tmed7 – Transmembrane p24 trafficking protein 7 in Xenopus tropicalis

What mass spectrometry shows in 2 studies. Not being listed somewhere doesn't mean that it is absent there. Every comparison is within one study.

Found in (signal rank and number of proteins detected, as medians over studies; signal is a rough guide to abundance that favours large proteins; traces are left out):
  toe tip with claw: no. 700 of 2100 (1 study)
  back skin: no. 830 of 2100 (1 study)
  embryo: no. 1200 of 1900 (1 study)
  toe tip: no. 1500 of 2300 (1 study)

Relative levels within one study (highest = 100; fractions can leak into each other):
  toe tip with claw 100, back skin 63, toe tip 12

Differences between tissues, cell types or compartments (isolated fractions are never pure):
  clawless outer toe tips vs back skin — Xenopus tropicalis — 4.5× lower (n=3)